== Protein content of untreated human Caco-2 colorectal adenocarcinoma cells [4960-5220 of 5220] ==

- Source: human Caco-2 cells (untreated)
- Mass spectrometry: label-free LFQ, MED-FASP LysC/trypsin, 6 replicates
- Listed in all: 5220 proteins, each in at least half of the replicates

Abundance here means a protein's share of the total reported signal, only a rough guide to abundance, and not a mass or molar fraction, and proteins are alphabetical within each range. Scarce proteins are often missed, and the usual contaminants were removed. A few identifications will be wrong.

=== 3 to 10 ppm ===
ABCC1 [P33527]; ACSM2A [Q08AH3]; ACTC1/ACTA1/ACTA2/… [P68032]; AGO3/AGO4 [Q9H9G7]; AP4M1 [O00189]; APOL2 [Q9BQE5]; APOO [Q9BUR5]; BCL2L11 [O43521]; BCL7C [Q8WUZ0]; BOLA3 [Q53S33]; BRD8 [Q9H0E9]; C5orf22 [Q49AR2]; CAB39L [Q9H9S4]; CCDC50 [Q8IVM0]; CDCA3 [Q99618]; CGAS [Q8N884].
CLDN15 [P56746]; CPEB4 [Q17RY0]; CRIM1 [Q9NZV1]; CTDNEP1 [O95476]; CYP4F3/CYP4F2 [Q08477]; DAXX [Q9UER7]; DDX55 [Q8NHQ9]; DGKA [P23743]; DIMT1 [Q9UNQ2]; DPY19L1 [A0A1B0GW05]; DPY19L4 [Q7Z388]; ELMO2 [Q96JJ3]; EMC8 [O43402]; EXOSC9 [Q06265]; FAF1 [Q9UNN5]; FAM118A [Q9NWS6].
FAM210B [Q96KR6]; FBXO3 [Q9UK99]; FRS2 [Q8WU20]; HNRNPLL [Q8WVV9]; INPP5K [Q9BT40]; INTS8 [Q75QN2]; KDM8 [Q8N371]; LSM12 [Q3MHD2]; MBTPS2 [O43462]; MEA1 [Q16626]; MRPS11 [P82912]; MSANTD7 [A0A1W2PQ72]; MSRB2 [Q9Y3D2]; MTPAP [Q9NVV4]; MYO9B [Q13459]; NDUFA11 [Q86Y39].
NDUFAF1 [Q9Y375]; NEDD4L [Q96PU5]; NSD3 [Q9BZ95]; PAXIP1 [Q6ZW49]; PDZD11 [Q5EBL8]; PEX11G [Q96HA9]; PHF14 [O94880]; PLSCR3 [Q9NRY6]; POLR1G [O15446]; PPIL3 [Q9H2H8]; PPP1R3D [O95685]; PSMG4 [Q5JS54]; PUS7L [Q9H0K6]; PXDC1 [Q5TGL8]; RAD54L2 [Q9Y4B4]; RFX1 [P22670].
RIOX2 [Q8IUF8]; RNASEH2B [A0A2R8Y7Q3]; SDF2L1 [Q9HCN8]; SEC16B [Q96JE7]; SEMA4B [Q9NPR2]; SETX [Q7Z333]; SMG5 [Q9UPR3]; SOAT1 [P35610]; STK16 [O75716]; SUZ12 [Q15022]; TEX2 [Q8IWB9]; TMC4 [Q7Z404]; TMEM161A [Q9NX61]; TMX4 [Q9H1E5]; TNFSF10 [P50591]; TNRC6A [Q8NDV7].
TONSL [Q96HA7]; TSEN34 [Q9BSV6]; TTC17 [Q96AE7]; UBE3B [Q7Z3V4]; URI1 [O94763]; USP54 [Q70EL1]; UTP15 [Q8TED0]; UTP3 [Q9NQZ2]; WDR7 [Q9Y4E6]; WDR91 [A4D1P6]; ZC3H7B [Q9UGR2]; ZFP64 [Q9NTW7]; ZNF608 [Q9ULD9].

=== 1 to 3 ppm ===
ACSM3 [Q53FZ2]; ADARB1 [P78563]; ANAPC5 [Q9UJX4]; ARGLU1 [Q9NWB6]; ARL2 [P36404]; ATM [Q13315]; AXIN1 [O15169]; B4GALT3 [O60512]; B4GALT7 [Q9UBV7]; BCL2L12 [Q9HB09]; BRAF [P15056]; BRAT1 [Q6PJG6]; C1GALT1 [Q9NS00]; CAMLG [P49069]; CARMIL2 [Q6F5E8]; CASP3 [P42574].
CCDC97 [Q96F63]; CEBPG [P53567]; CEP41 [Q9BYV8]; CFB [P00751]; CHEK1 [O14757]; CKAP2 [Q8WWK9]; CLSTN3 [Q9BQT9]; CRTAP [O75718]; CRTC2 [Q53ET0]; CUSTOS [Q96C57]; CXCL16 [Q9H2A7]; DDB2 [Q92466]; DEF6 [Q9H4E7]; DENND4A [Q7Z401]; DNAJC21 [Q5F1R6]; EBI3 [Q14213].
ERCC2 [P18074]; ERCC6 [Q03468]; EXD2 [Q9NVH0]; FAM117B [Q6P1L5]; FAM177A1 [Q8N128]; FBXO42 [Q6P3S6]; FHIP2B [Q86V87]; FKRP [Q9H9S5]; FOCAD [Q5VW36]; FOXD2 [O60548]; FSD1L [Q9BXM9]; FUT4 [P22083]; GBP6 [Q6ZN66]; GEMIN8 [Q9NWZ8]; GLUL [P15104]; GPBP1 [Q86WP2].
GRAMD1A [Q96CP6]; GTPBP10 [A4D1E9]; GUK1 [Q16774]; HELZ2 [Q9BYK8]; HSPA13 [P48723]; IDUA [P35475]; IFIT3 [O14879]; IKBIP [Q70UQ0]; IL1RAP [Q9NPH3]; INPP5B [P32019]; KATNA1 [O75449]; KIF4A [O95239]; LEPROT [O15243]; LIPE [Q05469]; LRRC75A [Q8NAA5]; LYN [P07948].
MAGI3 [Q5TCQ9]; MAP3K11 [Q16584]; MARCHF6 [O60337]; MBD1 [Q9UIS9]; MCF2L [O15068]; MDK [P21741]; MED31 [Q9Y3C7]; MEF2D [Q14814]; METTL26 [Q96S19]; MGME1 [Q9BQP7]; MIGA1 [Q8NAN2]; MLX [Q9UH92]; MORC2 [Q9Y6X9]; MRM1 [Q6IN84]; MRPL48 [Q96GC5]; NFAT5 [O94916].
NKRF [O15226]; NLRX1 [Q86UT6]; NT5DC2 [Q9H857]; NUDT18 [Q6ZVK8]; NVL [O15381]; OBI1 [Q5W0B1]; OSBP2 [Q969R2]; PARD3B [Q8TEW8]; PDE8A [O60658]; PEX10 [O60683]; PGGHG [Q32M88]; PHF1 [O43189]; PITX1 [P78337]; PLEKHA4 [Q9H4M7]; PLEKHF2 [Q9H8W4]; PNPLA8 [Q9NP80].
PRR5-ARHGAP8 [B1AHC4]; PSMG3 [Q9BT73]; PTDSS2 [Q9BVG9]; PTGFRN [Q9P2B2]; RAB35 [Q15286]; RABEP1 [Q15276]; RAD51AP1 [Q96B01]; RB1CC1 [Q8TDY2]; RELL1 [Q8IUW5]; RFXAP [O00287]; RNASEH2A [O75792]; RNF2 [Q99496]; RNF25 [Q96BH1]; ROR1/ROR2 [Q01973]; RP9 [Q8TA86]; RPF2 [Q9H7B2].
RPL26L1 [Q9UNX3]; RYBP [Q8N488]; SAAL1 [Q96ER3]; SESTD1 [Q86VW0]; SFXN2 [Q96NB2]; SGTB [Q96EQ0]; SH3D19 [Q5HYK7]; SH3RF1 [Q7Z6J0]; SLC25A40 [Q8TBP6]; SLC25A42 [Q86VD7]; SLC35A2 [P78381]; SLC38A3 [Q99624]; SLC6A4 [P31645]; SMG6 [Q86US8]; SMTN [P53814]; SOX6/SOX5 [P35712].
STAT5B [P51692]; STAU2 [Q9NUL3]; STK10 [O94804]; SUPT7L [O94864]; SYBU [Q9NX95]; TBC1D2B [Q9UPU7]; TESK2 [Q96S53]; TFB1M [Q8WVM0]; TGS1 [Q96RS0]; TLR2 [O60603]; TMEM147 [Q9BVK8]; TMEM175 [Q9BSA9]; TNFAIP3 [P21580]; TOP1MT [Q969P6]; TOP3A [Q13472]; TSPAN15 [O95858].
TSPAN3 [O60637]; TSPO [P30536]; TTI2 [Q6NXR4]; TUFT1 [Q9NNX1]; UNC13D [Q70J99]; USP38 [Q8NB14]; VEZF1 [Q14119]; VPS37C [A5D8V6]; VRK3 [Q8IV63]; VSIR [Q9H7M9]; WDR6 [Q9NNW5]; ZBTB7B [O15156]; ZDHHC18 [Q9NUE0]; ZNF800 [Q2TB10].

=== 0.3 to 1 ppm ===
AFF1 [P51825]; CNOT4 [O95628]; JAG1 [P78504]; LNX1 [Q8TBB1]; SLC66A3 [Q8N755]; SUN2 [Q9UH99]; TAOK2 [Q9UL54]; TAP1 [Q03518].

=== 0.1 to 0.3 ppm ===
NOS2 [P35228]; OFD1 [O75665].